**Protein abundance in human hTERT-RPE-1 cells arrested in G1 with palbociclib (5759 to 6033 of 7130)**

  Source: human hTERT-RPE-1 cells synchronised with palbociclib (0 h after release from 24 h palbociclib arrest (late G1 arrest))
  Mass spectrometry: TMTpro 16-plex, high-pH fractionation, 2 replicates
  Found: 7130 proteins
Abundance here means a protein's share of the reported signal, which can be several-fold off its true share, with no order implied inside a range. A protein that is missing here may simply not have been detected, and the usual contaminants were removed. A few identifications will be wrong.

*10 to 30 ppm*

| gene | protein name |
| --- | --- |
| ABCD1 | ATP-binding cassette sub-family D member 1 |
| AGTPBP1 | Cytosolic carboxypeptidase 1 |
| AKTIP | AKT-interacting protein |
| ALS2CL | ALS2 C-terminal-like protein |
| AMOTL1 | Angiomotin-like protein 1 |
| AP3M2 | AP-3 complex subunit mu-2 |
| AP5S1 | AP-5 complex subunit sigma-1 |
| AP5Z1 | AP-5 complex subunit zeta-1 |
| ARL15 | ADP-ribosylation factor-like protein 15 |
| ARL6IP6 | ADP-ribosylation factor-like protein 6-interacting protein 6 |
| ASCC1 | Activating signal cointegrator 1 complex subunit 1 |
| ATF7 | Cyclic AMP-dependent transcription factor ATF-7 |
| ATPAF1 | ATP synthase mitochondrial F1 complex assembly factor 1 |
| ATXN7L3B | Ataxin-7-like protein 3B |
| B4GALT5 | Beta-1,4-galactosyltransferase 5 |
| B4GALT7 | Beta-1,4-galactosyltransferase 7 |
| BACC1 | BPTF-associated chromatin complex component 1 |
| BACE2 | Beta-secretase 2 |
| BLTP2 | Bridge-like lipid transfer protein family member 2 |
| BNIP2 | BCL2/adenovirus E1B 19 kDa protein-interacting protein 2 |
| BNIP3L | BCL2/adenovirus E1B 19 kDa protein-interacting protein 3-like |
| BORCS7 | BLOC-1-related complex subunit 7 |
| BRF1 | Transcription factor IIIB 90 kDa subunit |
| BRMS1L | Breast cancer metastasis-suppressor 1-like protein |
| BUD23 | 18S rRNA (guanine-N(7))-methyltransferase |
| C3orf38 | Uncharacterized protein C3orf38 |
| CAPG | Macrophage-capping protein |
| CBLB | E3 ubiquitin-protein ligase CBL-B |
| CCDC167 | Coiled-coil domain-containing protein 167 |
| CCDC71L | Coiled-coil domain-containing protein 71L |
| CCDC85B | Coiled-coil domain-containing protein 85B |
| CCSER2 | Serine-rich coiled-coil domain-containing protein 2 |
| CDC20 | Cell division cycle protein 20 homolog |
| CDC42EP2 | Cdc42 effector protein 2 |
| CDC6 | Cell division control protein 6 homolog |
| CDCA3 | Cell division cycle-associated protein 3 |
| CDIPT | CDP-diacylglycerol--inositol 3-phosphatidyltransferase |
| CDYL2 | Chromodomain Y-like protein 2 |
| CERS6 | Ceramide synthase 6 |
| CHCHD1 | Small ribosomal subunit protein mS37 |
| CHCHD2 | Coiled-coil-helix-coiled-coil-helix domain-containing protein 2 |
| CHCHD5 | Coiled-coil-helix-coiled-coil-helix domain-containing protein 5 |
| CHCHD6 | MICOS complex subunit MIC25 |
| CHMP1B | Charged multivesicular body protein 1b |
| CLASRP | CLK4-associating serine/arginine rich protein |
| CLEC16A | Protein CLEC16A |
| CMC1 | COX assembly mitochondrial protein homolog |
| CMC2 | COX assembly mitochondrial protein 2 homolog |
| CMTR2 | Cap-specific mRNA (nucleoside-2'-O-)-methyltransferase 2 |
| CNOT8 | CCR4-NOT transcription complex subunit 8 |
| COQ10B | Coenzyme Q-binding protein COQ10 homolog B, mitochondrial |
| COQ3 | Ubiquinone biosynthesis O-methyltransferase, mitochondrial |
| CRCP | DNA-directed RNA polymerase III subunit RPC9 |
| CRLF3 | Cytokine receptor-like factor 3 |
| CTU1 | Cytoplasmic tRNA 2-thiolation protein 1 |
| CXADR | Coxsackievirus and adenovirus receptor |
| CYTH2 | Cytohesin-2 |
| DDX11L8 | Putative ATP-dependent DNA helicase DDX11-like protein 8 |
| DEGS1 | Sphingolipid delta(4)-desaturase DES1 |
| DGCR8 | Microprocessor complex subunit DGCR8 |
| DGKZ | Diacylglycerol kinase zeta |
| DIS3L | DIS3-like exonuclease 1 |
| DMAC2L | ATP synthase subunit s, mitochondrial |
| DPH2 | 2-(3-amino-3-carboxypropyl)histidine synthase subunit 2 |
| DSN1 | Kinetochore-associated protein DSN1 homolog |
| DTL | Denticleless protein homolog |
| DTWD1 | tRNA-uridine aminocarboxypropyltransferase 1 |
| DUSP11 | RNA/RNP complex-1-interacting phosphatase |
| DYNLT3 | Dynein light chain Tctex-type 3 |
| EBP | 3-beta-hydroxysteroid-Delta(8),Delta(7)-isomerase |
| EFNB2 | Ephrin-B2 |
| EMC4 | ER membrane protein complex subunit 4 |
| EMSY | BRCA2-interacting transcriptional repressor EMSY |
| ENC1 | Ectoderm-neural cortex protein 1 |
| EPC2 | Enhancer of polycomb homolog 2 |
| EPHA5 | Ephrin type-A receptor 5 |
| EPPK1 | Epiplakin |
| ERF | ETS domain-containing transcription factor ERF |
| ETS1 | Protein C-ets-1 |
| F8A1 | 40-kDa huntingtin-associated protein |
| FAM76A | Protein FAM76A |
| FBXL20 | F-box/LRR-repeat protein 20 |
| FBXO11 | F-box only protein 11 |
| FBXW8 | F-box/WD repeat-containing protein 8 |
| FCSK | L-fucose kinase |
| FGF1 | Fibroblast growth factor 1 |
| FHIP1B | FHF complex subunit HOOK-interacting protein 1B |
| FOXJ3 | Forkhead box protein J3 |
| FOXRED1 | FAD-dependent oxidoreductase domain-containing protein 1 |
| FPGT | Fucose-1-phosphate guanylyltransferase |
| FST | Follistatin |
| GABARAP | Gamma-aminobutyric acid receptor-associated protein |
| GMEB1 | Glucocorticoid modulatory element-binding protein 1 |
| GPAM | Glycerol-3-phosphate acyltransferase 1, mitochondrial |
| GPBP1 | Vasculin |
| GPRASP2 | G-protein coupled receptor-associated sorting protein 2 |
| GSTM4 | Glutathione S-transferase Mu 4 |
| GTSE1 | G2 and S phase-expressed protein 1 |
| H2BC1 | Histone H2B type 1-A |
| HAUS2 | HAUS augmin-like complex subunit 2 |
| HAUS7 | HAUS augmin-like complex subunit 7 |
| IFT80 | Intraflagellar transport protein 80 homolog |
| IMP4 | U3 small nucleolar ribonucleoprotein protein IMP4 |
| ING4 | Inhibitor of growth protein 4 |
| INHBA | Inhibin beta A chain |
| IRF9 | Interferon regulatory factor 9 |
| JADE2 | E3 ubiquitin-protein ligase Jade-2 |
| JUNB | Transcription factor JunB |
| KAT6A | Histone acetyltransferase KAT6A |
| KCMF1 | E3 ubiquitin-protein ligase KCMF1 |
| KHNYN | Protein KHNYN |
| KIAA1191 | Putative monooxygenase p33MONOX |
| LENG1 | Leukocyte receptor cluster member 1 |
| LGMN | Legumain |
| LIN37 | Protein lin-37 homolog |
| LPCAT3 | Lysophospholipid acyltransferase 5 |
| LRRC20 | Leucine-rich repeat-containing protein 20 |
| LSM8 | U6 snRNA-associated Sm-like protein LSm8 |
| LYSMD3 | LysM and putative peptidoglycan-binding domain-containing protein 3 |
| MAGI3 | Membrane-associated guanylate kinase, WW and PDZ domain-containing protein 3 |
| MAP2K7 | Dual specificity mitogen-activated protein kinase kinase 7 |
| MARF1 | Meiosis regulator and mRNA stability factor 1 |
| MCUR1 | Mitochondrial calcium uniporter regulator 1 |
| MED13L | Mediator of RNA polymerase II transcription subunit 13-like |
| MEIS2 | Homeobox protein Meis2 |
| METTL9 | Protein-L-histidine N-pros-methyltransferase |
| MIS18BP1 | Mis18-binding protein 1 |
| MLST8 | Target of rapamycin complex subunit LST8 |
| MLYCD | Malonyl-CoA decarboxylase, mitochondrial |
| MT-ND5 | NADH-ubiquinone oxidoreductase chain 5 |
| MTA3 | Metastasis-associated protein MTA3 |
| MTARC2 | Mitochondrial amidoxime reducing component 2 |
| MUL1 | Mitochondrial ubiquitin ligase activator of NFKB 1 |
| NAA38 | N-alpha-acetyltransferase 38, NatC auxiliary subunit |
| NAB2 | NGFI-A-binding protein 2 |
| NAGPA | N-acetylglucosamine-1-phosphodiester alpha-N-acetylglucosaminidase |
| NDST1 | Bifunctional heparan sulfate N-deacetylase/N-sulfotransferase 1 |
| NFKBIB | NF-kappa-B inhibitor beta |
| NFKBIE | NF-kappa-B inhibitor epsilon |
| NLRP10 | NACHT, LRR and PYD domains-containing protein 10 |
| NME4 | Nucleoside diphosphate kinase, mitochondrial |
| NOL12 | Nucleolar protein 12 |
| NPAT | Protein NPAT |
| NUFIP1 | FMR1-interacting protein NUFIP1 |
| NUSAP1 | Nucleolar and spindle-associated protein 1 |
| ORC1 | Origin recognition complex subunit 1 |
| OSBPL5 | Oxysterol-binding protein-related protein 5 |
| OTUD5 | OTU domain-containing protein 5 |
| PAXIP1 | PAX-interacting protein 1 |
| PCDH10 | Protocadherin-10 |
| PCLAF | PCNA-associated factor |
| PDF | Peptide deformylase, mitochondrial |
| PDGFC | Platelet-derived growth factor C |
| PEX3 | Peroxisomal biogenesis factor 3 |
| PHKA1 | Phosphorylase b kinase regulatory subunit alpha, skeletal muscle isoform |
| PLCE1 | 1-phosphatidylinositol 4,5-bisphosphate phosphodiesterase epsilon-1 |
| PLEKHM1 | Pleckstrin homology domain-containing family M member 1 |
| PLIN2 | Perilipin-2 |
| PLK1 | Serine/threonine-protein kinase PLK1 |
| PMS2 | Mismatch repair endonuclease PMS2 |
| POLD4 | DNA polymerase delta subunit 4 |
| POLR2M | DNA-directed RNA polymerase II subunit GRINL1A, isoforms 4/5 |
| PPCDC | Phosphopantothenoylcysteine decarboxylase |
| PPP2CB | Serine/threonine-protein phosphatase 2A catalytic subunit beta isoform |
| PRKAA2 | 5'-AMP-activated protein kinase catalytic subunit alpha-2 |
| PRTFDC1 | Phosphoribosyltransferase domain-containing protein 1 |
| PSEN1 | Presenilin-1 |
| PTCD2 | Pentatricopeptide repeat-containing protein 2, mitochondrial |
| PTPN13 | Tyrosine-protein phosphatase non-receptor type 13 |
| PTPRE | Receptor-type tyrosine-protein phosphatase epsilon |
| PTPRM | Receptor-type tyrosine-protein phosphatase mu |
| PTS | 6-pyruvoyl tetrahydrobiopterin synthase |
| R3HCC1 | R3H and coiled-coil domain-containing protein 1 |
| RAB4B | Ras-related protein Rab-4B |
| RABAC1 | Prenylated Rab acceptor protein 1 |
| RABL2B | Rab-like protein 2B |
| RAD51AP1 | RAD51-associated protein 1 |
| RAD54B | DNA repair and recombination protein RAD54B |
| RAP1GAP2 | Rap1 GTPase-activating protein 2 |
| RBL1 | Retinoblastoma-like protein 1 |
| RCHY1 | RING finger and CHY zinc finger domain-containing protein 1 |
| REEP6 | Receptor expression-enhancing protein 6 |
| REPIN1 | DNA-binding protein REPIN1 |
| RETREG3 | Reticulophagy regulator 3 |
| RLIM | E3 ubiquitin-protein ligase RLIM |
| RNF114 | E3 ubiquitin-protein ligase RNF114 |
| RNF115 | E3 ubiquitin-protein ligase RNF115 |
| RNF149 | E3 ubiquitin-protein ligase RNF149 |
| ROGDI | Protein rogdi homolog |
| RP9 | Retinitis pigmentosa 9 protein |
| RPAP2 | Putative RNA polymerase II subunit B1 CTD phosphatase RPAP2 |
| RPGRIP1 | X-linked retinitis pigmentosa GTPase regulator-interacting protein 1 |
| RSBN1 | Lysine-specific demethylase 9 |
| SCAMP4 | Secretory carrier-associated membrane protein 4 |
| SECISBP2 | Selenocysteine insertion sequence-binding protein 2 |
| SELENOH | Selenoprotein H |
| SELENOT | Thioredoxin reductase-like selenoprotein T |
| SENP8 | Sentrin-specific protease 8 |
| SFXN2 | Sideroflexin-2 |
| SGSM3 | Small G protein signaling modulator 3 |
| SHC3 | SHC-transforming protein 3 |
| SIN3B | Paired amphipathic helix protein Sin3b |
| SIRT5 | NAD-dependent protein deacylase sirtuin-5, mitochondrial |
| SIRT6 | NAD-dependent protein deacylase sirtuin-6 |
| SLBP | Histone RNA hairpin-binding protein |
| SLC15A4 | Solute carrier family 15 member 4 |
| SLC17A5 | Sialin |
| SLC35A4 | SLC35A4 upstream open reading frame protein |
| SLC8A1 | Sodium/calcium exchanger 1 |
| SLC9A6 | Sodium/hydrogen exchanger 6 |
| SNX24 | Sorting nexin-24 |
| SNX25 | Sorting nexin-25 |
| SP3 | Transcription factor Sp3 |
| SPNS1 | Protein spinster homolog 1 |
| SPPL2A | Signal peptide peptidase-like 2A |
| SSR3 | Translocon-associated protein subunit gamma |
| SSX2IP | Afadin- and alpha-actinin-binding protein |
| STK11 | Serine/threonine-protein kinase STK11 |
| STK35 | Serine/threonine-protein kinase 35 |
| STK38L | Serine/threonine-protein kinase 38-like |
| STRADA | STE20-related kinase adapter protein alpha |
| STRIP2 | Striatin-interacting protein 2 |
| STXBP6 | Syntaxin-binding protein 6 |
| SYT11 | Synaptotagmin-11 |
| TAGLN3 | Transgelin-3 |
| TASOR2 | Protein TASOR 2 |
| TBC1D20 | TBC1 domain family member 20 |
| TBC1D22B | TBC1 domain family member 22B |
| TCEAL1 | Transcription elongation factor A protein-like 1 |
| TCF12 | Transcription factor 12 |
| TCTN3 | Tectonic-3 |
| TGFBR2 | TGF-beta receptor type-2 |
| TIMM17B | Mitochondrial import inner membrane translocase subunit Tim17-B |
| TINF2 | TERF1-interacting nuclear factor 2 |
| TMBIM1 | Protein lifeguard 3 |
| TMBIM6 | Bax inhibitor 1 |
| TMEM104 | Transmembrane protein 104 |
| TMEM259 | Membralin |
| TMEM63A | Mechanosensitive cation channel TMEM63A |
| TMEM97 | Sigma intracellular receptor 2 |
| TNC | Tenascin |
| TNRC6C | Trinucleotide repeat-containing gene 6C protein |
| TONSL | Tonsoku-like protein |
| TOP3A | DNA topoisomerase 3-alpha |
| TOPORS | E3 ubiquitin-protein ligase Topors |
| TPST1 | Protein-tyrosine sulfotransferase 1 |
| TRAPPC1 | Trafficking protein particle complex subunit 1 |
| TREX1 | Three-prime repair exonuclease 1 |
| TRMT61A | tRNA (adenine(58)-N(1))-methyltransferase catalytic subunit TRMT61A |
| TRNAU1AP | tRNA selenocysteine 1-associated protein 1 |
| TRPT1 | tRNA 2'-phosphotransferase 1 |
| TRUB2 | Pseudouridylate synthase TRUB2, mitochondrial |
| TUBAL3 | Tubulin alpha chain-like 3 |
| TYW5 | tRNA wybutosine-synthesizing protein 5 |
| UMAD1 | UBAP1-MVB12-associated (UMA)-domain containing protein 1 |
| USP33 | Ubiquitin carboxyl-terminal hydrolase 33 |
| USP6NL | USP6 N-terminal-like protein |
| WDCP | WD repeat and coiled-coil-containing protein |
| WDFY2 | WD repeat and FYVE domain-containing protein 2 |
| WDR20 | WD repeat-containing protein 20 |
| WDR4 | tRNA (guanine-N(7)-)-methyltransferase non-catalytic subunit WDR4 |
| YAE1 | Protein YAE1 homolog |
| ZBTB1 | Zinc finger and BTB domain-containing protein 1 |
| ZBTB47 | Zinc finger and BTB domain-containing protein 47 |
| ZCCHC4 | rRNA N(6)-adenosine-methyltransferase ZCCHC4 |
| ZCCHC9 | Zinc finger CCHC domain-containing protein 9 |
| ZFX | Zinc finger X-chromosomal protein |
| ZMYM1 | Zinc finger MYM-type protein 1 |
| ZMYM2 | Zinc finger MYM-type protein 2 |
| ZNF106 | Zinc finger protein 106 |
| ZNF24 | Zinc finger protein 24 |
| ZNF511 | Zinc finger protein 511 |
| ZNF644 | Zinc finger protein 644 |
| ZNF714 | Zinc finger protein 714 |
| ZNHIT3 | Zinc finger HIT domain-containing protein 3 |